GVINP1 – Interferon-induced very large GTPase 1, Homo sapiens [Q7Z2Y8]

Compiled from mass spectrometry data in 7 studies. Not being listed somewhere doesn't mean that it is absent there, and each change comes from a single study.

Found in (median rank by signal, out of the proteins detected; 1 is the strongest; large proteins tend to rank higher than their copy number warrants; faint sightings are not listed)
* pancreatic cancer cells	rank 1400 of 6300 (1 study)
* triple-negative breast cancer cells	rank 890 of 2300 (1 study)
* macrophages	rank 1800 of 3900 (1 study)
* hCMEC/D3 cells	rank 2000 of 3200 (1 study)
* CD4+ T cells	rank 5200 of 7700 (1 study)

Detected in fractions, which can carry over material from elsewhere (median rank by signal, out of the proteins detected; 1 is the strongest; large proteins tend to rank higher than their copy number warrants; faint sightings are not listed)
* MRC-5 cells, membranes	rank 250 of 870 (1 study)

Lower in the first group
* human ASC/TERT1 adipose-derived mesenchymal stem cells carrying an empty vector; osteogenic induction for 14 days vs growth medium (day 0), mock control cells: 2.3-fold (n=3)
* human ASC/TERT1 adipose-derived mesenchymal stem cells carrying a control shRNA vector; osteogenic induction for 14 days vs growth medium (day 0), control shRNA cells: 2-fold (n=3)